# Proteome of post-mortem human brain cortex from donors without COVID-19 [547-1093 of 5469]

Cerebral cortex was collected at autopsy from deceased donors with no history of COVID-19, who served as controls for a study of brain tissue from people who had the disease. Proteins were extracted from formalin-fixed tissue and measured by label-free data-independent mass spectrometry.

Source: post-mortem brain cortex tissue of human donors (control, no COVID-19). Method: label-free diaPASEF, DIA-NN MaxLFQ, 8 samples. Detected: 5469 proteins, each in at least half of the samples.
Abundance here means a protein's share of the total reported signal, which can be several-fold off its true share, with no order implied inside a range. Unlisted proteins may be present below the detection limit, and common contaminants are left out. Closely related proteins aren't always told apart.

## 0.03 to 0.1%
Gene	Protein
A2M	Alpha-2-macroglobulin
ACTN1	Alpha-actinin-1
AP2A2	AP-2 complex subunit alpha-2
ATP2A2	Sarcoplasmic/endoplasmic reticulum calcium ATPase 2
ATP6V1C1	V-type proton ATPase subunit C 1
CAMK2D	Calcium/calmodulin-dependent protein kinase type II subunit delta
CAP2	Adenylyl cyclase-associated protein 2
CCT8	T-complex protein 1 subunit theta
CYRIB	CYFIP-related Rac1 interactor B
DPYSL4	Dihydropyrimidinase-related protein 4
EPPK1/PLEC	Epiplakin
ETFA	Electron transfer flavoprotein subunit alpha, mitochondrial
GET3	ATPase GET3
GNAS	Guanine nucleotide-binding protein G(s) subunit alpha isoforms XLas
GUK1	Guanylate kinase
HADH	Hydroxyacyl-coenzyme A dehydrogenase, mitochondrial
LMNA	Prelamin-A/C
MAP2K1	Dual specificity mitogen-activated protein kinase kinase 1
MAPRE3	Microtubule-associated protein RP/EB family member 3
MYL6	Myosin light polypeptide 6
NAPA	Alpha-soluble NSF attachment protein
NCKAP1	Nck-associated protein 1
NCL	Nucleolin
NDUFA10	NADH dehydrogenase [ubiquinone] 1 alpha subcomplex subunit 10, mitochondrial
NDUFA6	NADH dehydrogenase [ubiquinone] 1 alpha subcomplex subunit 6
NIF3L1	NIF3-like protein 1
NNT	NAD(P) transhydrogenase, mitochondrial
PDCD6	Programmed cell death protein 6
RAB35	Ras-related protein Rab-35
RPL10A	Large ribosomal subunit protein uL1
RPS8	Small ribosomal subunit protein eS8
SLC25A22	Mitochondrial glutamate carrier 1
SLC2A1	Solute carrier family 2, facilitated glucose transporter member 1
SMCHD1	Structural maintenance of chromosomes flexible hinge domain-containing protein 1
SUCLA2	Succinate--CoA ligase [ADP-forming] subunit beta, mitochondrial
SV2A	Synaptic vesicle glycoprotein 2A
TF	Serotransferrin
TMEM30A	Cell cycle control protein 50A
UQCR10	Cytochrome b-c1 complex subunit 9

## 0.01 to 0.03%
Gene name	Protein name
AADAT	Kynurenine/alpha-aminoadipate aminotransferase, mitochondrial
AARS1	Alanine--tRNA ligase, cytoplasmic
AASDHPPT	L-aminoadipate-semialdehyde dehydrogenase-phosphopantetheinyl transferase
ABCB6	ATP-binding cassette sub-family B member 6
ABHD10	Palmitoyl-protein thioesterase ABHD10, mitochondrial
ABI2	Abl interactor 2
ACADVL	Very long-chain specific acyl-CoA dehydrogenase, mitochondrial
ACAT2	Acetyl-CoA acetyltransferase, cytosolic
ACLY	ATP-citrate synthase
ACOT13	Acyl-coenzyme A thioesterase 13
ACOT2/ACOT1	Acyl-coenzyme A thioesterase 2, mitochondrial
ACTN4	Alpha-actinin-4
ACTR1A	Alpha-centractin
ACTR1B/ACTR1A	Beta-centractin
ACTR3	Actin-related protein 3
ACTR3B	Actin-related protein 3B
ADAM22	Disintegrin and metalloproteinase domain-containing protein 22
ADH5	Alcohol dehydrogenase class-3
ADK	Adenosine kinase
AFG3L2	Mitochondrial inner membrane m-AAA protease component AFG3L2
AGRN	Agrin
AHCYL1	S-adenosylhomocysteine hydrolase-like protein 1
AHCYL2	Adenosylhomocysteinase 3
AHNAK	Neuroblast differentiation-associated protein AHNAK
AK3	GTP:AMP phosphotransferase AK3, mitochondrial
AK4	Adenylate kinase 4, mitochondrial
AKR1C3	Aldo-keto reductase family 1 member C3
AKR7A2	Aflatoxin B1 aldehyde reductase member 2
ALAD	Delta-aminolevulinic acid dehydratase
ALDH1A1	Aldehyde dehydrogenase 1A1
ALDH1L1	Cytosolic 10-formyltetrahydrofolate dehydrogenase
ALDH4A1	Delta-1-pyrroline-5-carboxylate dehydrogenase, mitochondrial
ALYREF	THO complex subunit 4
ANXA1	Annexin A1
ANXA11	Annexin A11
ANXA2	Annexin A2
ANXA4	Annexin A4
AP1B1	AP-1 complex subunit beta-1
AP1G1	AP-1 complex subunit gamma-1
AP1M1	AP-1 complex subunit mu-1
APEH	Acylamino-acid-releasing enzyme
APMAP	Adipocyte plasma membrane-associated protein
APOA1	Apolipoprotein A-I
APOD	Apolipoprotein D
APOO	MICOS complex subunit MIC26
APP	Amyloid-beta precursor protein
APRT	Adenine phosphoribosyltransferase
AQP4	Aquaporin-4
ARF5	ADP-ribosylation factor 5
ARHGAP1	Rho GTPase-activating protein 1
ARL3	ADP-ribosylation factor-like protein 3
ARL8A/ARL8B	ADP-ribosylation factor-like protein 8A
ARPC2	Actin-related protein 2/3 complex subunit 2
ARPC5	Actin-related protein 2/3 complex subunit 5
ARRB1	Beta-arrestin-1
ASAH1	Acid ceramidase
ASS1	Argininosuccinate synthase
ATAD3B/ATAD3A	ATPase family AAA domain-containing protein 3B
ATIC	Bifunctional purine biosynthesis protein ATIC
ATP2A1/ATP2A2	Sarcoplasmic/endoplasmic reticulum calcium ATPase 1
ATP2B3	Plasma membrane calcium-transporting ATPase 3
ATP8A1	Phospholipid-transporting ATPase IA
BASP1	Brain acid soluble protein 1
BLVRA	Biliverdin reductase A
BLVRB	Flavin reductase (NADPH)
BPNT1	3'(2'),5'-bisphosphate nucleotidase 1
BRI3BP	BRI3-binding protein
BRK1	Protein BRICK1
C11orf68	UPF0696 protein C11orf68
C1QB	Complement C1q subcomponent subunit B
C1QBP	Complement component 1 Q subcomponent-binding protein, mitochondrial
C3	Complement C3
CAB39	Calcium-binding protein 39
CACNA2D2	Voltage-dependent calcium channel subunit alpha-2/delta-2
CACYBP	Calcyclin-binding protein
CADPS	Calcium-dependent secretion activator 1
CALR	Calreticulin
CALU	Calumenin
CAMK2B	Calcium/calmodulin-dependent protein kinase type II subunit beta
CAMK2G	Calcium/calmodulin-dependent protein kinase type II subunit gamma
CAND1	Cullin-associated NEDD8-dissociated protein 1
CAPN2	Calpain-2 catalytic subunit
CAPZB	F-actin-capping protein subunit beta
CAST	Calpastatin
CAT	Catalase
CD200	OX-2 membrane glycoprotein
CD44	CD44 antigen
CDS2	Phosphatidate cytidylyltransferase 2
CEND1	Cell cycle exit and neuronal differentiation protein 1
CHCHD3	MICOS complex subunit MIC19
CHL1	Neural cell adhesion molecule L1-like protein
CISD2	CDGSH iron-sulfur domain-containing protein 2
CLDN11	Claudin-11
CLIC4	Chloride intracellular channel protein 4
CLPB	Mitochondrial disaggregase
CLSTN1	Calsyntenin-1
CLU	Clusterin
CMBL	Carboxymethylenebutenolidase homolog
CNRIP1	CB1 cannabinoid receptor-interacting protein 1
CNTN2	Contactin-2
CNTNAP2	Contactin-associated protein-like 2
COL18A1	Collagen alpha-1(XVIII) chain
COL4A1	Collagen alpha-1(IV) chain
COL4A2	Collagen alpha-2(IV) chain
COPS4	COP9 signalosome complex subunit 4
COPS6	COP9 signalosome complex subunit 6
COPS8	COP9 signalosome complex subunit 8
CORO1B	Coronin-1B
CORO2B	Coronin-2B
CPLX1	Complexin-1
CPNE3	Copine-3
CRAT	Carnitine O-acetyltransferase
CRKL	Crk-like protein
CRYL1	Lambda-crystallin homolog
CSK	Tyrosine-protein kinase CSK
CSNK2A1	Casein kinase II subunit alpha
CSNK2B	Casein kinase II subunit beta
CSRP1	Cysteine and glycine-rich protein 1
CST3	Cystatin-C
CTBP1	C-terminal-binding protein 1
CTNNA2	Catenin alpha-2
CTNNB1	Catenin beta-1
CUL3	Cullin-3
CUTA	Protein CutA
CYFIP2	Cytoplasmic FMR1-interacting protein 2
CYRIA	CYFIP-related Rac1 interactor A
DARS1	Aspartate--tRNA ligase, cytoplasmic
DBI	Acyl-CoA-binding protein
DCLK2	Serine/threonine-protein kinase DCLK2
DCTN1	Dynactin subunit 1
DCTN2	Dynactin subunit 2
DCTN3	Dynactin subunit 3
DDAH2	Putative hydrolase DDAH2
DDX1	ATP-dependent RNA helicase DDX1
DDX39A/DDX39B	ATP-dependent RNA helicase DDX39A
DECR1	2,4-dienoyl-CoA reductase [(3E)-enoyl-CoA-producing], mitochondrial
DGLUCY	D-glutamate cyclase, mitochondrial
DHRS7	Dehydrogenase/reductase SDR family member 7
DNAJA1	DnaJ homolog subfamily A member 1
DNAJB2	DnaJ homolog subfamily B member 2
DNAJC6	Auxilin
DST	Dystonin
DYNLL1/DYNLL2	Dynein light chain 1, cytoplasmic
ECHDC1	Ethylmalonyl-CoA decarboxylase
EHD3	EH domain-containing protein 3
EIF1B/EIF1	Eukaryotic translation initiation factor 1b
EIF2S1	Eukaryotic translation initiation factor 2 subunit 1
EIF4A2	Eukaryotic initiation factor 4A-II
EIF4B	Eukaryotic translation initiation factor 4B
ELOB	Elongin-B
ELOC	Elongin-C
EML6	Echinoderm microtubule-associated protein-like 6
ENDOD1	Endonuclease domain-containing 1 protein
EPB41L2	Band 4.1-like protein 2
EPDR1	Mammalian ependymin-related protein 1
EPS15L1	Epidermal growth factor receptor substrate 15-like 1
ERO1A	ERO1-like protein alpha
ESD	S-formylglutathione hydrolase
EZR	Ezrin
F3	Tissue factor
FAM162A	Protein FAM162A
FARSA	Phenylalanine--tRNA ligase alpha subunit
FASN	Fatty acid synthase
FDPS	Farnesyl pyrophosphate synthase
FGA	Fibrinogen alpha chain
FGG	Fibrinogen gamma chain
FH	Fumarate hydratase, mitochondrial
FHIT	Bis(5'-adenosyl)-triphosphatase
FKBP1A	Peptidyl-prolyl cis-trans isomerase FKBP1A
FKBP2	Peptidyl-prolyl cis-trans isomerase FKBP2
FKBP3	Peptidyl-prolyl cis-trans isomerase FKBP3
FKBP4	Peptidyl-prolyl cis-trans isomerase FKBP4
FLOT2	Flotillin-2
FSD1	Fibronectin type III and SPRY domain-containing protein 1
FXYD6	FXYD domain-containing ion transport regulator 6
G6PD	Glucose-6-phosphate 1-dehydrogenase
GABARAPL2	Gamma-aminobutyric acid receptor-associated protein-like 2
GAP43	Neuromodulin
GARS1	Glycine--tRNA ligase
GCA	Grancalcin
GDAP1	Ganglioside-induced differentiation-associated protein 1
GDAP1L1	Ganglioside-induced differentiation-associated protein 1-like 1
GNAI3	Guanine nucleotide-binding protein G(i) subunit alpha-3
GNAQ	Guanine nucleotide-binding protein G(q) subunit alpha
GNAZ	Guanine nucleotide-binding protein G(z) subunit alpha
GNB2	Guanine nucleotide-binding protein G(I)/G(S)/G(T) subunit beta-2
GNG7	Guanine nucleotide-binding protein G(I)/G(S)/G(O) subunit gamma-7
GPD1	Glycerol-3-phosphate dehydrogenase [NAD(+)], cytoplasmic
GPM6B	Neuronal membrane glycoprotein M6-b
GPR37L1	G-protein coupled receptor 37-like 1
GPS1	COP9 signalosome complex subunit 1
GPX1	Glutathione peroxidase 1
GPX4	Phospholipid hydroperoxide glutathione peroxidase GPX4
GRB2	Growth factor receptor-bound protein 2
GRHPR	Glyoxylate reductase/hydroxypyruvate reductase
GSR	Glutathione reductase, mitochondrial
GSTM2	Glutathione S-transferase Mu 2
GSTM3	Glutathione S-transferase Mu 3
GSTP1	Glutathione S-transferase P
H1-5	Histone H1.5
HBD	Hemoglobin subunit delta
HDHD3	Haloacid dehalogenase-like hydrolase domain-containing protein 3
HEBP1	Heme-binding protein 1
HEPACAM	Hepatic and glial cell adhesion molecule
HIBCH	3-hydroxyisobutyryl-CoA hydrolase, mitochondrial
HNRNPA3	Heterogeneous nuclear ribonucleoprotein A3
HNRNPC	Heterogeneous nuclear ribonucleoproteins C1/C2
HNRNPDL	Heterogeneous nuclear ribonucleoprotein D-like
HOMER1	Homer protein homolog 1
HP1BP3	Heterochromatin protein 1-binding protein 3
HPCA	Neuron-specific calcium-binding protein hippocalcin
HSD17B4	Peroxisomal multifunctional enzyme type 2
HSPA4	Heat shock 70 kDa protein 4
HSPA4L	Heat shock 70 kDa protein 4L
HSPA6	Heat shock 70 kDa protein 6
HSPH1	Heat shock protein 105 kDa
HYCC2	Hyccin 2
HYOU1	Hypoxia up-regulated protein 1
IGHA1	Immunoglobulin heavy constant alpha 1
IGHG1	Immunoglobulin heavy constant gamma 1
IGHM	Immunoglobulin heavy constant mu
IGKC	Immunoglobulin kappa constant
IGKV3-20	Immunoglobulin kappa variable 3-20
ILF3	Interleukin enhancer-binding factor 3
IRGQ	Immunity-related GTPase family Q protein
JAM3	Junctional adhesion molecule C
KCNAB2	Voltage-gated potassium channel subunit beta-2
KCTD12	BTB/POZ domain-containing protein KCTD12
KIAA0513	Uncharacterized protein KIAA0513
KIF20B	Kinesin-like protein KIF20B
KIF21A	Kinesin-like protein KIF21A
KIF2A	Kinesin-like protein KIF2A
KIF5C	Kinesin heavy chain isoform 5C
KPNB1	Importin subunit beta-1
KRAS	GTPase KRas
L1CAM	Neural cell adhesion molecule L1
LAMP1	Lysosome-associated membrane glycoprotein 1
LANCL2	LanC-like protein 2
LETM1	Mitochondrial proton/calcium exchanger protein
LGALS3	Galectin-3
LHPP	Phospholysine phosphohistidine inorganic pyrophosphate phosphatase
LIN7A	Protein lin-7 homolog A
LIN7C	Protein lin-7 homolog C
LMNB2	Lamin-B2
LRPPRC	Leucine-rich PPR motif-containing protein, mitochondrial
LRRC47	Leucine-rich repeat-containing protein 47
MACROH2A1	Core histone macro-H2A.1
MAOA	Amine oxidase [flavin-containing] A
MAP1LC3B2/MAP1LC3B	Microtubule-associated protein 1 light chain 3 beta 2
MAP2	Microtubule-associated protein 2
MAP2K4	Dual specificity mitogen-activated protein kinase kinase 4
MAP4K4/MINK1/TNIK	Mitogen-activated protein kinase kinase kinase kinase 4
MAP6	Microtubule-associated protein 6
MAPRE2	Microtubule-associated protein RP/EB family member 2
MAT2A	S-adenosylmethionine synthase isoform type-2
MAT2B	Methionine adenosyltransferase 2 subunit beta
MBLAC2	Acyl-coenzyme A thioesterase MBLAC2
MCCC2	Methylcrotonoyl-CoA carboxylase beta chain, mitochondrial
ME1	NADP-dependent malic enzyme
ME2	NAD-dependent malic enzyme, mitochondrial
ME3	NADP-dependent malic enzyme, mitochondrial
MECP2	Methyl-CpG-binding protein 2
MECR	Enoyl-[acyl-carrier-protein] reductase, mitochondrial
MIEN1	Migration and invasion enhancer 1
MPST	3-mercaptopyruvate sulfurtransferase
MSN	Moesin
MT-ND1	NADH-ubiquinone oxidoreductase chain 1
MT-ND4	NADH-ubiquinone oxidoreductase chain 4
MTHFD1	C-1-tetrahydrofolate synthase, cytoplasmic
MTX2	Metaxin-2
MYH10	Myosin-10
MYH11	Myosin-11
MYH9	Myosin-9
MYL12B/MYL12A	Myosin regulatory light chain 12B
NADK2	NAD kinase 2, mitochondrial
NAPG	Gamma-soluble NSF attachment protein
NAXD	ATP-dependent (S)-NAD(P)H-hydrate dehydratase
NCAM2	Neural cell adhesion molecule 2
NCEH1	Neutral cholesterol ester hydrolase 1
NCS1	Neuronal calcium sensor 1
NDUFA4	Cytochrome c oxidase subunit NDUFA4
NDUFA7	NADH dehydrogenase [ubiquinone] 1 alpha subcomplex subunit 7
NDUFA8	NADH dehydrogenase [ubiquinone] 1 alpha subcomplex subunit 8
NDUFAB1	Acyl carrier protein, mitochondrial
NDUFB5	NADH dehydrogenase [ubiquinone] 1 beta subcomplex subunit 5, mitochondrial
NDUFB6	NADH dehydrogenase [ubiquinone] 1 beta subcomplex subunit 6
NDUFB8	NADH dehydrogenase [ubiquinone] 1 beta subcomplex subunit 8, mitochondrial
NDUFS7	NADH dehydrogenase [ubiquinone] iron-sulfur protein 7, mitochondrial
NDUFV2	NADH dehydrogenase [ubiquinone] flavoprotein 2, mitochondrial
NEDD8	Ubiquitin-like protein NEDD8
NME2	Nucleoside diphosphate kinase B
NPM1	Nucleophosmin
NRCAM	Neuronal cell adhesion molecule
NRXN1	Neurexin-1
NUDT3	Diphosphoinositol polyphosphate phosphohydrolase 1
NUTF2	Nuclear transport factor 2
OGDH	2-oxoglutarate dehydrogenase complex component E1
OGDHL	2-oxoglutarate dehydrogenase-like, mitochondrial
OLA1	Obg-like ATPase 1
OPA1	Dynamin-like GTPase OPA1, mitochondrial
OPALIN	Opalin
OPCML	Opioid-binding protein/cell adhesion molecule
OXCT1	Succinyl-CoA:3-ketoacid coenzyme A transferase 1, mitochondrial
OXR1	Oxidation resistance protein 1
OXSR1	Serine/threonine-protein kinase OSR1
P4HB	Protein disulfide-isomerase
PABPC1	Polyadenylate-binding protein 1
PAICS	Bifunctional phosphoribosylaminoimidazole carboxylase/phosphoribosylaminoimidazole succinocarboxamide synthetase
PALS2	Protein PALS2
PC	Pyruvate carboxylase, mitochondrial
PCBD1	Pterin-4-alpha-carbinolamine dehydratase
PCBP1	Poly(rC)-binding protein 1
PCBP3/PCBP1/PCBP2	Poly(rC)-binding protein 3
PCCA	Propionyl-CoA carboxylase alpha chain, mitochondrial
PCCB	Propionyl-CoA carboxylase beta chain, mitochondrial
PCSK1N	ProSAAS
PCYOX1	Prenylcysteine oxidase 1
PDCD6IP	Programmed cell death 6-interacting protein
PDHX	Pyruvate dehydrogenase protein X component, mitochondrial
PDXK	Pyridoxal kinase
PEPD	Xaa-Pro dipeptidase
PFDN2	Prefoldin subunit 2
PFKL	ATP-dependent 6-phosphofructokinase, liver type
PGLS	6-phosphogluconolactonase
PHACTR1	Phosphatase and actin regulator 1
PHYHIPL	Phytanoyl-CoA hydroxylase-interacting protein-like
PIP4K2A	Phosphatidylinositol 5-phosphate 4-kinase type-2 alpha
PIP4K2B	Phosphatidylinositol 5-phosphate 4-kinase type-2 beta
PIP4K2C	Phosphatidylinositol 5-phosphate 4-kinase type-2 gamma
PLCB1	1-phosphatidylinositol 4,5-bisphosphate phosphodiesterase beta-1
PLD3	5'-3' exonuclease PLD3
PLLP	Plasmolipin
PLSCR4	Phospholipid scramblase 4
POTEKP	Putative beta-actin-like protein 3
PPA1	Inorganic pyrophosphatase
PPME1	Protein phosphatase methylesterase 1
PPP1CB	Serine/threonine-protein phosphatase PP1-beta catalytic subunit
PPP3CB	Serine/threonine-protein phosphatase 2B catalytic subunit beta isoform
PPP5C	Serine/threonine-protein phosphatase 5
PPP6C	Serine/threonine-protein phosphatase 6 catalytic subunit
PRKACB	cAMP-dependent protein kinase catalytic subunit beta
PRKAR2A	cAMP-dependent protein kinase type II-alpha regulatory subunit
PRKCA	Protein kinase C alpha type
PRKCB	Protein kinase C beta type
PRKCSH	Glucosidase 2 subunit beta
PRNP	Major prion protein
PRPS1	Ribose-phosphate pyrophosphokinase 1
PRPS2/PRPS1	Ribose-phosphate pyrophosphokinase 2
PRXL2A	Peroxiredoxin-like 2A
PSD3	PH and SEC7 domain-containing protein 3
PSMA1	Proteasome subunit alpha type-1
PSMA2	Proteasome subunit alpha type-2
PSMA3	Proteasome subunit alpha type-3
PSMA5	Proteasome subunit alpha type-5
PSMA6	Proteasome subunit alpha type-6
PSMA7	Proteasome subunit alpha type-7
PSMB3	Proteasome subunit beta type-3
PSMB5	Proteasome subunit beta type-5
PSMB6	Proteasome subunit beta type-6
PSMB7	Proteasome subunit beta type-7
PSMC1	26S proteasome regulatory subunit 4
PSMC5	26S proteasome regulatory subunit 8
PSMD1	26S proteasome non-ATPase regulatory subunit 1
PSMD14	26S proteasome non-ATPase regulatory subunit 14
PSMD8	26S proteasome non-ATPase regulatory subunit 8
PSME1	Proteasome activator complex subunit 1
PTGDS	Prostaglandin-H2 D-isomerase
PTGES2	Prostaglandin E synthase 2
PTPA	Serine/threonine-protein phosphatase 2A activator
PTPN11	Tyrosine-protein phosphatase non-receptor type 11
PXK	PX domain-containing protein kinase-like protein
RAB14	Ras-related protein Rab-14
RAB18	Ras-related protein Rab-18
RAB21	Ras-related protein Rab-21
RAB3C	Ras-related protein Rab-3C
RAB6A	Ras-related protein Rab-6A
RABL6	Rab-like protein 6
RAC1	Ras-related C3 botulinum toxin substrate 1
RACK1	Small ribosomal subunit protein RACK1
RALA	Ras-related protein Ral-A
RAP1GDS1	Rap1 GTPase-GDP dissociation stimulator 1
RAP2A	Ras-related protein Rap-2a
RAP2B	Ras-related protein Rap-2b
RASAL1	RasGAP-activating-like protein 1
RCN2	Reticulocalbin-2
RDX	Radixin
RHEB	GTP-binding protein Rheb
RHOG	Rho-related GTP-binding protein RhoG
RNH1	Ribonuclease inhibitor
RPL10	Large ribosomal subunit protein uL16
RPL12	Large ribosomal subunit protein uL11
RPL13	Large ribosomal subunit protein eL13
RPL14	Large ribosomal subunit protein eL14
RPL15	Large ribosomal subunit protein eL15
RPL18	Large ribosomal subunit protein eL18
RPL18A	Large ribosomal subunit protein eL20
RPL19	Large ribosomal subunit protein eL19
RPL26/RPL26L1	Large ribosomal subunit protein uL24
RPL27	Large ribosomal subunit protein eL27
RPL27A	Large ribosomal subunit protein uL15
RPL31	Large ribosomal subunit protein eL31
RPL35	Large ribosomal subunit protein uL29
RPL35A	Large ribosomal subunit protein eL33
RPL36	Large ribosomal subunit protein eL36
RPL4	Large ribosomal subunit protein uL4
RPL6	Large ribosomal subunit protein eL6
RPL7	Large ribosomal subunit protein uL30
RPL8	Large ribosomal subunit protein uL2
RPLP0	Large ribosomal subunit protein uL10
RPLP2	Large ribosomal subunit protein P2
RPS10	Small ribosomal subunit protein eS10
RPS11	Small ribosomal subunit protein uS17
RPS13	Small ribosomal subunit protein uS15
RPS16	Small ribosomal subunit protein uS9
RPS19	Small ribosomal subunit protein eS19
RPS25	Small ribosomal subunit protein eS25
RPS26	Small ribosomal subunit protein eS26
RPS28	Small ribosomal subunit protein eS28
RPS3	Small ribosomal subunit protein uS3
RPS3A	Small ribosomal subunit protein eS1
RPS7	Small ribosomal subunit protein eS7
RTN4	Reticulon-4
S100A1	Protein S100-A1
S100A13	Protein S100-A13
SAR1B	Small COPII coat GTPase SAR1B
SARS1	Serine--tRNA ligase, cytoplasmic
SCARB2	Lysosome membrane protein 2
SCG2	Secretogranin-2
SCO1	Protein SCO1 homolog, mitochondrial
SDHA	Succinate dehydrogenase [ubiquinone] flavoprotein subunit, mitochondrial
SDHB	Succinate dehydrogenase [ubiquinone] iron-sulfur subunit, mitochondrial
SDR39U1	Epimerase family protein SDR39U1
SEPTIN2	Septin-2
SEPTIN4	Septin-4
SEPTIN6/SEPTIN11	Septin-6
SFPQ	Splicing factor, proline- and glutamine-rich
SFXN5	Sideroflexin-5
SH3BGRL2	SH3 domain-binding glutamic acid-rich-like protein 2
SH3GL1	Endophilin-A2
SH3GL3	Endophilin-A3
SIPA1	Signal-induced proliferation-associated protein 1
SKP1	S-phase kinase-associated protein 1
SLC1A4	Neutral amino acid transporter A
SLC32A1	Vesicular inhibitory amino acid transporter
SLC3A2	Amino acid transporter heavy chain SLC3A2
SLC44A1	Choline transporter-like protein 1
SLC44A2	Choline transporter-like protein 2
SLC4A1	Band 3 anion transport protein
SLC4A4	Electrogenic sodium bicarbonate cotransporter 1
SNCA	Alpha-synuclein
SND1	Staphylococcal nuclease domain-containing protein 1
SNRNP70	U1 small nuclear ribonucleoprotein 70 kDa
SNRPB	Small nuclear ribonucleoprotein-associated proteins B and B'
SNRPD2	Small nuclear ribonucleoprotein Sm D2
SNRPD3	Small nuclear ribonucleoprotein Sm D3
SNRPGP15/SNRPG	Putative small nuclear ribonucleoprotein G-like protein 15
SNX12	Sorting nexin-12
SNX3	Sorting nexin-3
SPARCL1	SPARC-like protein 1
SPTBN2	Spectrin beta chain, non-erythrocytic 2
SRSF3	Serine/arginine-rich splicing factor 3
ST13P5	Putative protein FAM10A5
STOM	Stomatin
STOML2	Stomatin-like protein 2, mitochondrial
SUCLG1	Succinate--CoA ligase [ADP/GDP-forming] subunit alpha, mitochondrial
SUGP2	SURP and G-patch domain-containing protein 2
SYN3	Synapsin-3
SYNGAP1	Ras/Rap GTPase-activating protein SynGAP
SYNPR	Synaptoporin
TANC2	Protein TANC2
TBC1D17	TBC1 domain family member 17
TBCA	Tubulin-specific chaperone A
TFG	Protein TFG
TMEM11	Transmembrane protein 11, mitochondrial
TMEM68	DGAT1/2-independent enzyme synthesizing storage lipids
TOLLIP	Toll-interacting protein
TOR1AIP1	Torsin-1A-interacting protein 1
TPM4	Tropomyosin alpha-4 chain
TPP1	Tripeptidyl-peptidase 1
TPT1	Translationally-controlled tumor protein
TRIM2	Tripartite motif-containing protein 2
TSN	Translin
TST	Thiosulfate sulfurtransferase
TTYH1	Protein tweety homolog 1
UBE2D3	Ubiquitin-conjugating enzyme E2 D3
UBE2L3	Ubiquitin-conjugating enzyme E2 L3
UBE2M	NEDD8-conjugating enzyme Ubc12
UBE2N	Ubiquitin-conjugating enzyme E2 N
UBE2O	(E3-independent) E2 ubiquitin-conjugating enzyme
UGP2	UTP--glucose-1-phosphate uridylyltransferase
USO1	General vesicular transport factor p115
USP14	Ubiquitin carboxyl-terminal hydrolase 14
USP5	Ubiquitin carboxyl-terminal hydrolase 5
VAMP2	Vesicle-associated membrane protein 2
VAPB	Vesicle-associated membrane protein-associated protein B/C
VAT1	Synaptic vesicle membrane protein VAT-1 homolog
VAT1L	Synaptic vesicle membrane protein VAT-1 homolog-like
VGF	Neurosecretory protein VGF
VTA1	Vacuolar protein sorting-associated protein VTA1 homolog
WARS1	Tryptophan--tRNA ligase, cytoplasmic
WASF1	Actin-binding protein WASF1
WASL	Actin nucleation-promoting factor WASL
WDR37	WD repeat-containing protein 37
WDR7	WD repeat-containing protein 7
XRCC5	X-ray repair cross-complementing protein 5
YARS1	Tyrosine--tRNA ligase, cytoplasmic
YKT6	Synaptobrevin homolog YKT6
YWHAQ	14-3-3 protein theta